== Amuc_0162, DUF883 domain-containing protein, Akkermansia muciniphila [B2ULW2] ==

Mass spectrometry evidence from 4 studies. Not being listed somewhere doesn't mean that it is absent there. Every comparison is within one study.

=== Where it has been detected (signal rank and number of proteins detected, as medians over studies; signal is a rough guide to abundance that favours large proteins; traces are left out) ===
cultured cells: no. 250 of 710 (3 studies, 4 to 380)
feces (Mus musculus with Bacteroides caecimuris with Akkermansia muciniphila): no. 1700 of 3900 (1 study)

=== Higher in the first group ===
added Akkermansia muciniphila vs Bacteroides caecimuris alone, in control mice — feces of gnotobiotic mice colonized with Bacteroides caecimuris — quantified only in wild type, +Akkermansia (n=6)
added Akkermansia muciniphila vs Bacteroides caecimuris alone, in Hsp60-deleted mice — feces of gnotobiotic mice colonized with Bacteroides caecimuris — quantified only in Hsp60 deletion, +Akkermansia (n=6)